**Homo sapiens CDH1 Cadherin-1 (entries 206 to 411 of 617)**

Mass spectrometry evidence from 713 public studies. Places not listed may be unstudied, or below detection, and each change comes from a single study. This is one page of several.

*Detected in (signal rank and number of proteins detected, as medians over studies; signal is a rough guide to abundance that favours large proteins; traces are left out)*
* MCF10A cells: #1400 of 6300 (7 studies, 350 to 2200)
* OE19 cells: #1000 of 3200 (1 study)
* MCF7 and T47D cells: #1500 of 7400 (1 study)
* K029A cells: #1400 of 6600 (1 study)
* intervertebral disc (Homo sapiens with Mycobacterium tuberculosis): #660 of 1400 (1 study)
* Ishikawa cells: #1500 of 6800 (1 study)
* Huh7 cells (Homo sapiens with SARS coronavirus): #1400 of 6500 (1 study)
* UPMM3 cells: #1000 of 3200 (1 study)
* CaOV3 cells: #1300 of 5000 (1 study)
* terminal ileum: #700 of 1500 (1 study)
* lung tumor: #1300 of 4700 (5 studies, 900 to 1600)
* embryo: #640 of 1200 (1 study)
* blastocyst: #1400 of 5800 (1 study)
* OKF6/TERT1 cells: #1200 of 4100 (1 study)
* seminal vesicle: #800 of 1800 (1 study)
* pancreatic tumor: #1300 of 5100 (4 studies, 1100 to 1500)
* duodenum: #690 of 1300 (2 studies, 660 to 720)
* pluripotent stem cells: #1400 of 5600 (1 study)
* ascending colon: #900 of 2300 (1 study)
* A549-ACE2 cells: #1500 of 6000 (2 studies, 880 to 2100)
* urinary bladder: #1100 of 3100 (2 studies, 510 to 1700)
* NUGC cells: #940 of 2200 (1 study)
* HCC827 cells: #1300 of 4500 (2 studies, 550 to 2100)
* appendix: #890 of 2000 (1 study)
* placental villi (Homo sapiens with Zika virus): #1100 of 3200 (1 study)
* lung: #1300 of 4000 (8 studies, middle half 920 to 1500)
* keratinocytes: #1300 of 4100 (6 studies, 740 to 1800)
* OECM-1 cells: #1600 of 6700 (1 study)
* A549-ACE2 cells (Homo sapiens with Severe acute respiratory syndrome coronavirus 2): #1600 of 6000 (2 studies, 940 to 2200)
* ABC-1 cells: #1200 of 3300 (1 study)
* olfactory mucosa: #1200 of 3300 (1 study)
* proximal colon: #800 of 1600 (1 study)
* A431 cells: #1800 of 7900 (3 studies, 520 to 2100)
* urothelial tumor cells: #1200 of 3700 (1 study)
* RMG-1 cells: #1000 of 2500 (1 study)
* liver: #1400 of 4700 (19 studies, middle half 1200 to 1700)
* NT2 cells: #1600 of 6100 (2 studies, 1000 to 2200)
* urothelial tumoroids: #1300 of 3800 (1 study)
* thoracic aorta: #1700 of 6800 (1 study)
* CFPAC-1 cells: #970 of 2200 (2 studies, 720 to 1200)
* distal colon: #820 of 1600 (1 study)
* TT cells: #1900 of 8100 (1 study)
* drain fluid: #800 of 1500 (1 study)
* KM12 cells: #1600 of 5500 (2 studies, 1500 to 1600)
* Huh7 cells (Homo sapiens with Dengue virus): #900 of 1800 (1 study)
* NUGC-4 cells: #1000 of 2300 (1 study)
* kidney tubulointerstitium: #1700 of 6800 (1 study)
* GP2d cells: #1700 of 6200 (1 study)
* prostate tumor xenograft: #820 of 1500 (1 study)
* cerebrospinal fluid: #820 of 1500 (4 studies, 520 to 950)
* placenta: #870 of 1600 (3 studies, 500 to 1200)
* Hep3B2.1-7 cells: #1800 of 6600 (1 study)
* placental villi: #1200 of 3200 (1 study)
* VM-Cub-1 cells: #1100 of 2400 (1 study)
* H1944 cells: #1100 of 2700 (1 study)
* SiHa cells (Homo sapiens with Human papillomavirus type 16): #1400 of 3900 (1 study)
* COR-L24 cells: #2100 of 8500 (1 study)
* naive pluripotent stem cells: #1500 of 4300 (1 study)
* breast: #1200 of 2600 (5 studies, 530 to 1600)
* kidney cortex: #1500 of 4600 (2 studies, 1500 to 1600)
* stem cell-derived islets: #1600 of 4700 (1 study)
* UPMM2 cells: #1200 of 3000 (1 study)
* HCT116 cells: #1800 of 6000 (27 studies, middle half 1300 to 2500)
* DU145 cells: #1800 of 6200 (2 studies, 1300 to 2400)
* Huh7 cells: #2000 of 7300 (10 studies, middle half 1200 to 3200)
* OVCAR-3 cells: #2000 of 7300 (3 studies, 1300 to 2800)
* meningioma: #1100 of 2100 (1 study)
* bile: #1100 of 2000 (2 studies, 900 to 1300)
* A549 cells (Homo sapiens with Severe acute respiratory syndrome coronavirus 2): #1800 of 5500 (2 studies, 1200 to 2500)
* KM12L4a cells: #1800 of 5600 (1 study)
* SW480 cells: #2000 of 6900 (5 studies, 1200 to 3300)
* occipital artery: #1600 of 4200 (1 study)
* mitral valve: #1400 of 3000 (1 study)
* Huh7 cells (Homo sapiens with Severe acute respiratory syndrome coronavirus 2): #1900 of 5900 (2 studies, 1600 to 2200)
* temporal artery: #1600 of 4200 (1 study)
* hESC-derived organoids: #2100 of 7200 (1 study)
* A431/CCKBR cells: #1500 of 3500 (1 study)
* NT2-D1 cells: #1800 of 5000 (1 study)
* C3A cells: #1500 of 3400 (1 study)
* iPSC-derived retinal pigment epithelium: #2200 of 7600 (1 study)
* hepatocytes: #1700 of 4300 (6 studies, 1400 to 2200)
* ovary: #1200 of 2300 (1 study)
* kidney: #1500 of 3600 (6 studies, 1100 to 2100)
* hepatocyte spheroids: #1500 of 3200 (3 studies, 1400 to 1600)
* cerebral organoids: #1700 of 4400 (2 studies, 1600 to 1800)
* hepatocyte-like cells: #1500 of 3300 (1 study)
* skull: #1500 of 3300 (1 study)
* anterior lens capsule: #2000 of 5500 (1 study)
* N/TERT keratinocytes: #1800 of 4700 (1 study)
* SW620 cells: #2200 of 6800 (3 studies, 1900 to 2700)
* metastatic tumor: #1200 of 2100 (1 study)
* NIH:OVCAR-3 cells: #1900 of 4900 (1 study)
* infrarenal aorta: #1300 of 2300 (1 study)
* iris: #1500 of 2800 (1 study)
* Huh7 cells (Homo sapiens with Zika virus): #1200 of 1800 (1 study)
* oral squamous cell carcinoma tissue: #1200 of 1700 (1 study)
* kidney tubules: #2000 of 5000 (1 study)
* Huh7 cells (Homo sapiens with MERS coronavirus): #2300 of 6900 (1 study)
* Huh7 cells (Homo sapiens with Poliovirus): #1200 of 1800 (1 study)
* retinal pigment epithelium: #2400 of 7100 (1 study)
* induced neurons: #2500 of 7600 (3 studies, 1900 to 5800)
* breast cell lines: #1400 of 2300 (1 study)
* cartilage chondrocytes: #1600 of 3100 (1 study)
* prostate cancer organoids: #2400 of 7100 (1 study)
* pancreatic stroma: #1300 of 2000 (1 study)
* PEO1 cells: #2400 of 6300 (1 study)
* AsPC-1 cells: #2000 of 4600 (2 studies, 1600 to 2400)
* limbal epithelial stem cells: #1900 of 4100 (1 study)
* 2102Ep cells: #1700 of 3200 (1 study)
* lymph node: #1400 of 2000 (1 study)
* luminal progenitor cells: #2400 of 5800 (1 study)
* A549-ACE2 cells (Homo sapiens with Severe acute respiratory syndrome-related coronavirus): #2400 of 5700 (1 study)
* melanoma tumor: #1600 of 2700 (1 study)
* fibroblastic foci: #1600 of 2700 (1 study)
* CuFi-5 cells: #2000 of 3700 (1 study)
* iPSC-derived microglia: #2600 of 6500 (1 study)
* OVSAHO cells: #2300 of 5000 (1 study)
* embryoid bodies: #2800 of 7200 (1 study)
* kidney organoids: #2000 of 3800 (2 studies, 1300 to 2800)
* low-grade serous ovarian carcinoma cell lines: #2500 of 5500 (1 study)
* A549 cells: #2800 of 6900 (19 studies, middle half 2100 to 3400)
* iPSC-derived cardioids: #2300 of 4600 (1 study)
* MDA-MB-468 cells: #2600 of 5600 (5 studies, 860 to 3800)
* primary hepatocytes: #2500 of 5400 (2 studies, 2200 to 2900)
* UPMD2 cells: #2000 of 3200 (1 study)
* SNU-423 cells: #2900 of 6600 (1 study)
* HepG2 cells: #3200 of 7500 (8 studies, middle half 2400 to 4400)
* left ventricle myocardium: #2000 of 2800 (1 study)
* A549 cells (Homo sapiens with Influenza A virus): #3100 of 7100 (4 studies, 2500 to 3700)
* 2-cell embryo: #2900 of 6100 (1 study)
* hepatic progenitor cells: #2200 of 3400 (1 study)
* QH cells: #2300 of 3500 (1 study)
* midbrain organoids: #3100 of 6300 (1 study)
* PC-3 cells: #2900 of 5400 (4 studies, 840 to 4400)
* NCI-H1650 cells: #2300 of 3300 (1 study)
* cultured breast cell line: #3300 of 6900 (1 study)
* UT-7 cells: #3100 of 5900 (1 study)
* myocardium: #3200 of 6000 (1 study)
* BT-549 cells: #2900 of 4800 (1 study)
* 293T cells (Homo sapiens with Severe acute respiratory syndrome coronavirus 2): #3600 of 7600 (1 study)
* germinal vesicle oocytes: #3200 of 6000 (1 study)
* A549 cells (Homo sapiens with Influenza B virus): #3100 of 5300 (1 study)
* 293T cells: #3700 of 7600 (1 study)
* SNU-C5 cells (Homo sapiens with Escherichia coli): #4100 of 9100 (1 study)
* cultured cancer cells: #4000 of 8300 (1 study)
* SNU-C5 cells: #4000 of 8000 (1 study)
* iPSC-derived cardiac cells: #3800 of 6800 (1 study)
* colon cancer cells: #3700 of 6100 (1 study)
* foreskin fibroblasts: #4600 of 9000 (1 study)
* NCI-H660 cells: #4800 of 9500 (1 study)
* vertebra: #3700 of 5700 (1 study)
* LS180 cells: #5100 of 11000 (1 study)
* cancer cell lines: #4000 of 6600 (1 study)
* MDA-MB-231 cells: #4400 of 7600 (2 studies, 3500 to 5300)
* microglia: #4300 of 7200 (1 study)
* PANC-1 cells: #4500 of 7200 (2 studies, 4400 to 4600)
* lentoid bodies: #5100 of 8700 (1 study)
* HEK293T cells: #5100 of 8500 (5 studies, 3900 to 5800)
* PSN1 cells: #5300 of 8900 (1 study)
* HEK293 cells: #5400 of 8700 (5 studies, 4300 to 6000)
* Merkel cell carcinoma xenograft tumor (Homo sapiens with Mus musculus): #6300 of 11000 (1 study)
* A375 cells: #5900 of 9000 (1 study)
* 1321N1 cells: #7200 of 11000 (1 study)
* SK-MEL-28 cells: #7400 of 11000 (1 study)

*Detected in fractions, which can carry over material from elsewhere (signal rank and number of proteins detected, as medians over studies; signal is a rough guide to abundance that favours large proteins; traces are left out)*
* N/TERT keratinocytes, cell surface: #5 of 2800 (1 study)
* colorectal cancer organoids, culture medium: #17 of 3700 (1 study)
* LS1034 cells, culture medium: #41 of 5700 (1 study)
* HaCaT cells, cell surface: #27 of 1100 (1 study)
* BxPC-3 cells, culture medium: #46 of 2600 (1 study)
* Man-13 embryonic stem cells, culture medium: #50 of 2300 (1 study)
* COLO 205 cells, culture medium: #51 of 2200 (1 study)
* H1975 cells, culture medium: #28 of 640 (1 study)
* HT-29 cells, culture medium: #62 of 2200 (1 study)
* HCC4011 cells, culture medium: #39 of 850 (1 study)
* kidney organoids, cell surface: #26 of 350 (1 study)
* LoVo cells, culture medium: #67 of 2100 (1 study)
* JEG-3 cells, extracellular vesicles (Homo sapiens with Zika virus): #62 of 1600 (1 study)
* HCC4018 cells, culture medium: #64 of 1500 (1 study)
* Caco-2 cells, membranes: #86 of 2600 (1 study)
* A549 cells, early endosomes (Homo sapiens with Influenza A virus): #150 of 7400 (1 study)
* LNCaP cells, extracellular vesicles: #110 of 3800 (1 study)
* JEG-3 cells, extracellular vesicles: #74 of 1600 (1 study)
* pancreatic cancer cell lines, nucleus: #120 of 2800 (1 study)
* HaCaT cells, culture medium: #79 of 1100 (3 studies, 74 to 140)
* H3255 cells, culture medium: #73 of 840 (1 study)
* Caco-2 cells, extracellular vesicles: #110 of 1700 (1 study)
* MCF-7 cells, extracellular vesicles: #130 of 2100 (3 studies, 9 to 240)
* iPSC-derived cardiomyocytes, culture medium: #110 of 1500 (1 study)
* Caco-2 cells, culture medium: #140 of 2100 (2 studies, 44 to 230)
* HT-29 cells, extracellular vesicles: #150 of 2300 (1 study)
* pancreatic cancer cell lines, cell surface: #210 of 3600 (1 study)
* A549 cells, late endosomes (Homo sapiens with Influenza A virus): #300 of 7200 (1 study)
* HCC4006 cells, culture medium: #100 of 850 (1 study)
* keratinocytes, culture medium: #140 of 1400 (2 studies)
* breast cancer cell lines, culture medium: #150 of 1500 (1 study)
* wastewater, soluble fraction (Homo sapiens with Sus scrofa with Gallus gallus with Bos taurus with Rattus norvegicus with Mus musculus): #99 of 620 (1 study)
* LoVo cells, extracellular vesicles: #180 of 2000 (1 study)
* amniotic fluid, depleted of abundant proteins (Homo sapiens with Human cytomegalovirus): #130 of 960 (1 study)
* blood plasma, depleted of abundant proteins: #200 of 2200 (8 studies, middle half 170 to 230)
* pancreatic cancer cell lines, culture medium: #240 of 2900 (2 studies, 78 to 390)
* NCI-H358 tumoroids, extracellular matrix extract: #220 of 2500 (1 study)
* COLO 205 cells, extracellular vesicles: #210 of 2100 (1 study)
* pancreatic ductal adenocarcinoma cells, secretome: #260 of 3100 (1 study)
* MDA-MB-468 cells, culture medium: #230 of 2400 (1 study)
* T-47D cells, extracellular vesicles: #140 of 690 (1 study)
* 1411H cells, culture medium: #170 of 990 (1 study)